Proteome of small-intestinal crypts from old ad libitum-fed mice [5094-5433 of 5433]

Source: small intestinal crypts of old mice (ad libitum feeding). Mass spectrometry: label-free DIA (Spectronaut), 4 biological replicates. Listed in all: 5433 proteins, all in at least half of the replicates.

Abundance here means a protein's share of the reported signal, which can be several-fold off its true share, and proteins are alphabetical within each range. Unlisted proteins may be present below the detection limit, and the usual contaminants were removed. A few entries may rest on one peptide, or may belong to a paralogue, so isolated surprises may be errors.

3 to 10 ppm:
Aagab [Q8R2R3]; Abhd14a [Q922Q6]; Afp [P02772]; Akap10 [O88845]; Akt1 [P31750]; Aktip [Q64362]; Aldh7a1 [Q9DBF1]; Ampd3 [O08739]; Ankrd22 [Q9D3J5].
Arfip2 [Q8K221]; Arhgap21 [Q6DFV3]; Arhgef12 [Q8R4H2]; Arih2 [Q9Z1K6]; Arl6ip4 [Q9JM93]; Asap2 [Q7SIG6]; Ate1 [Q9Z2A5]; Atg5 [Q99J83]; Atm [Q62388].
Bcl7a [Q9CXE2]; Bid [P70444]; Bin1 [O08539]; Bnip3l [Q9Z2F7]; Brd7 [O88665]; Caap1 [Q8VDY9]; Cactin [Q9CS00]; Cblif [P52787]; Ccnt1 [Q9QWV9].
Ccny [Q8BGU5]; Cd151 [O35566]; Cdc27 [A2A6Q5]; Cdk13 [Q69ZA1]; Ceacam18 [Q9D871]; Cfb [P04186]; Chm [Q9QXG2]; Chmp7 [Q8R1T1]; Chtf18 [Q8BIW9].
Clasp1 [Q80TV8]; Clca2 [Q8BG22]; Cracr2a [Q3UP38]; Cttnbp2nl [Q99LJ0]; Cyb5r1 [Q9DB73]; Dapk2 [Q8VDF3]; Ddx31 [Q6NZQ2]; Dhrsx [Q8VBZ0]; Dhx32 [Q8BZS9].
Dhx36 [Q8VHK9]; Dicer1 [Q8R418]; Dnajc25 [A2ALW5]; Dnlz [Q9D113]; Dock5 [B2RY04]; Dst [Q91ZU6]; Dync1i1 [O88485]; Ears2 [Q9CXJ1]; Ece1 [Q4PZA2].
Efnb2 [P52800]; Elf1 [Q60775]; Elmo1 [Q8BPU7]; Eml3 [Q8VC03]; Enpp1 [P06802]; Ep400 [Q8CHI8]; Erc1 [Q99MI1]; Ercc2 [O08811]; Ercc3 [P49135].
Eri1 [Q7TMF2]; Ern2 [Q9Z2E3]; Ero1b [Q8R2E9]; Esf1 [Q3V1V3]; Exoc5 [Q3TPX4]; Fnbp4 [Q6ZQ03]; Fndc3b [Q6NWW9]; Fnip2 [Q80TD3]; Fosl2 [P47930].
Foxp4 [Q9DBY0]; Fut4 [Q11127]; Gabpb2 [P81069]; Gga1 [Q8R0H9]; Gimap1 [P70224]; Gins1 [Q9CZ15]; Glrx2 [Q923X4]; Gmeb2 [P58929]; Gmnn [O88513].
Gnl3l [Q6PGG6]; Golga3 [P55937]; Gpr180 [Q8BPS4]; Gramd1b [Q80TI0]; Grk6 [O70293]; Gtf2h3 [Q8VD76]; Gtf2ird1 [Q9JI57]; Hck [P08103]; Hdac10 [Q6P3E7].
Helz2 [E9QAM5]; Hgfac [Q9R098]; Ints2 [Q80UK8]; Irf2bpl [Q8K3X4]; Kif20b [Q80WE4]; Kif22 [Q3V300]; Klc1 [O88447]; Knop1 [Q9Z2Q2]; Kri1 [Q8VDQ9].
Lig3 [P97386]; Lnx1 [O70263]; Lrrc8d [Q8BGR2]; Lysmd3 [Q99LE3]; Mansc1 [Q9CR33]; Mapkapk2 [P49138]; Maz [P56671]; Mcrs1 [Q99L90]; Med24 [Q99K74].
Med4 [Q9CQA5]; Melk [Q61846]; Men1 [O88559]; Met [P16056]; Mgat5 [Q8R4G6]; Mical2 [Q8BML1]; Mitd1 [Q8VDV8]; Mlph [Q91V27]; Mpv17 [P19258].
Ms4a8 [Q99N10]; Mst1r [Q62190]; mt-Co3 [P00416]; Mtfmt [Q9D799]; Mtmr2 [Q9Z2D1]; Mycbp2 [Q7TPH6]; Myl9 [Q9CQ19]; Myzap [Q3UIJ9]; Naip5 [Q9R016].
Nbn [Q9R207]; Ncoa6 [Q9JL19]; Ndel1 [Q9ERR1]; Nek9 [Q8K1R7]; Nfrkb [Q6PIJ4]; Nlrc4 [Q3UP24]; Nol8 [Q3UHX0]; Nom1 [Q3UFM5]; Nos1ap [Q9D3A8].
Npl [Q9DCJ9]; Nudcd3 [Q8R1N4]; Nudt13 [Q8JZU0]; Oma1 [Q9D8H7]; Osbpl9 [A2A8Z1]; Otud4 [B2RRE7]; Ig heavy chain V region 441 (P01806); Ig heavy chain V region 5-84 (P18525); Pan2 [Q8BGF7].
Phip [Q8VDD9]; Pi4k2b [Q8CBQ5]; Pigl [Q5SX19]; Pign [Q9R1S3]; Pih1d1 [Q9CQJ2]; Pithd1 [Q8BWR2]; Plekhh1 [Q80TI1]; Pmf1 [Q9CPV5]; Pole3 [Q9JKP7].
Polr3c [Q9D483]; Ppfia2 [Q8BSS9]; Ppp2r5a [Q6PD03]; Prkcz [Q02956]; Prkd2 [Q8BZ03]; Ptk2b [Q9QVP9]; Ptpre [P49446]; Ptrh1 [Q8BW00]; Uncharacterized protein C19orf47 homolog (Q8R3Y5).
Small membrane A-kinase anchor protein (Q9CPS8); Rab30 [Q923S9]; Rab3c [P62823]; Rab3ip [Q68EF0]; Rabgap1l [A6H6A9]; Rad51 [Q08297]; Rbm12b2/Rbm12b1 [Q66JV4]; Rbm33 [Q9CXK9]; Rbm34 [Q8C5L7].
Rfx1 [P48377]; Rhod [P97348]; Ring1 [O35730]; Rnf181 [Q9CY62]; Rnf214 [Q8BFU3]; Rpp14 [Q9CQH8]; Rrm2 [P11157]; Rxra [P28700]; Scrn3 [Q3TMH2].
Sdad1 [Q80UZ2]; Selenop [P70274]; Septin8 [Q8CHH9]; Serf1/Serf2 [O88892]; Sfrp1 [Q8C4U3]; Sgf29 [Q9DA08]; Sh3d19 [Q91X43]; Sharpin [Q91WA6]; Sipa1l1 [Q8C0T5].
Sirt4 [Q8R216]; Slc38a2 [Q8CFE6]; Slc5a8 [Q8BYF6]; Smyd2 [Q8R5A0]; Sowahc [Q8C0J6]; Srfbp1 [Q9CZ91]; St7l/St7 [Q8K4P7]; Stard3 [Q61542]; Stk17b [Q8BG48].
Stx16 [Q8BVI5]; Syk [P48025]; Synrg [Q5SV85]; Sytl2 [Q99N50]; Taf5 [Q8C092]; Tcaf2 [Q921K8]; Tcf20 [Q9EPQ8]; Tex10 [Q3URQ0]; Tex30 [Q3TUU5].
Tfdp1 [Q08639]; Tgfbi [P82198]; Thnsl1 [Q8BH55]; Tia1 [P52912]; Timeless [Q9R1X4]; Tle5 [P63002]; Tlr3 [Q99MB1]; Tmem175 [Q9CXY1]; Tmigd1 [Q9D7L8].
Tmub2 [Q3V209]; Tnfaip8l3 [Q3TBL6]; Toe1 [Q9D2E2]; Traf4 [Q61382]; Trip4 [Q9QXN3]; Ttc33 [Q9D6K7]; Ttc5 [Q99LG4]; Ttyh3 [Q6P5F7]; Tut1 [Q8R3F9].
Ube2h [P62257]; Ube2o [Q6ZPJ3]; Ube4b [Q9ES00]; Ubr5 [Q80TP3]; Usp30 [Q3UN04]; Usp36 [B1AQJ2]; Wdr44 [Q6NVE8]; Wdr45b [Q9CR39]; Wwox [Q91WL8].
Xpot [Q9CRT8]; Zgpat [Q8VDM1]; Znf148 [Q61624]; Znf330 [Q922H9]; Znf592 [Q8BHZ4]; Zwilch [Q8R060].

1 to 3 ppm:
Abhd17c [Q8VCV1]; Acsm5 [Q8BGA8]; Adam9 [Q61072]; Antxr2 [Q6DFX2]; Apc [Q61315]; Arid4b [A2CG63]; Bag2 [Q91YN9]; Bhlha15 [Q9QYC3]; Cacul1 [Q8R0X2]; Cbx2 [P30658]; Ccna2 [P51943]; Cdpf1 [Q8R3A2]; Cmc4 [Q61908]; Ctdsp1 [P58466]; D2hgdh [Q8CIM3]; Defa2 [P28309]; Dolpp1 [Q9JMF7].
Dsn1 [Q9CYC5]; Ehd2 [Q8BH64]; Fbxo6 [Q9QZN4]; Git2 [Q9JLQ2]; Gp2 [Q9D733]; Hectd1 [Q69ZR2]; Ing2 [Q9ESK4]; Kdm6a [O70546]; Kti12 [Q9D1R2]; Lrch3 [Q8BVU0]; Mbd1 [Q9Z2E2]; Med16 [Q6PGF3]; Mindy2 [Q6PDI6]; Mkrn1 [Q9QXP6]; Nrip1 [Q8CBD1]; Nsrp1 [Q5NCR9]; Nudt8 [Q9CR24].
Orc2 [Q60862]; Osbpl11 [Q8CI95]; Otop3 [Q80UF9]; Ig heavy chain V region 102 (P01750); Pde2a [Q922S4]; Pfkm [P47857]; Phlpp2 [Q8BXA7]; Pla2g12a [Q9EPR2]; Plek2 [Q9WV52]; Plekhg3 [Q4VAC9]; Pnpla8 [Q8K1N1]; Polr3h [Q9D2C6]; Ppp3r1 [Q63810]; Pptc7 [Q6NVE9]; Prss30 [Q9QYZ9]; Ptpn18 [Q61152]; Ptpn23 [Q6PB44].
Pwwp3a [Q6DID5]; Pxk [Q8BX57]; Uncharacterized protein C1orf21 homolog (Q8K207); Rabep1 [O35551]; Rcbtb1 [Q6NXM2]; Rnf149 [Q3U2C5]; Rnft1 [Q9DCN7]; S100a14 [Q9D2Q8]; Sh2b1 [Q91ZM2]; Slc1a3 [P56564]; Slc23a2 [Q9EPR4]; Slco2b1 [Q8BXB6]; Spc24 [Q9D083]; Spc25 [Q3UA16]; Srd5a3 [Q9WUP4]; Ssna1 [Q9JJ94]; Stat6 [P52633].
Tbc1d22a [Q8R5A6]; Tmem176b [Q9R1Q6]; Tmem219 [Q9D123]; Tmem98 [Q91X86]; Tnik [P83510]; Tomm7 [Q9D173]; Ttf1 [Q62187]; Uhrf2 [Q7TMI3]; Unc93b1 [Q8VCW4]; Vps35l [Q8BWQ6]; Ythdc2 [B2RR83]; Zfand5 [O88878]; Zfyve27 [Q3TXX3]; Zmynd11 [Q8R5C8]; Znf800 [Q0VEE6]; Zyg11b [Q3UFS0].

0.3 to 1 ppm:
Amy1/Amy2a5 [P00687]; Anln [Q8K298]; Anxa1 [P10107]; Arhgap8 [Q9CXP4]; Bst2 [Q8R2Q8]; Btbd9 [Q8C726]; Card10 [P58660]; Col18a1 [P39061]; Mon1a [Q6PDG8]; Orc4 [O88708]; Otud7b [B2RUR8]; Recql [Q9Z129]; Sestd1 [Q80UK0]; Ssr2 [Q9CPW5]; Yipf2 [Q99LP8]; Zbtb33 [Q8BN78].